Title: FRP3 (Putative ammonium permease) in Candida albicans

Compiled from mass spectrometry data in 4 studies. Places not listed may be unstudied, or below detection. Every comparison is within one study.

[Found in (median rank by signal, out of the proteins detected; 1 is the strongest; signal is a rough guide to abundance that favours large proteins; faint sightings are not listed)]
- bone marrow-derived macrophages (Mus musculus with Candida albicans) | rank 1300 of 9300 (1 study)
- cultured cells | rank 2000 of 3800 (2 studies, 1900 to 2100)

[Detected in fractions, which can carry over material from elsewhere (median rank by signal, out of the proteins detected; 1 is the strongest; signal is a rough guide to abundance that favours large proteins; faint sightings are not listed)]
- cultured cells, mitochondria | rank 510 of 2000 (1 study)

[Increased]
- Lee medium vs YNB minimal medium [Candida albicans SC5314 cells]: 7.4× (n=4)
- Spider medium vs YNB minimal medium [Candida albicans SC5314 cells]: 6.5× (n=4)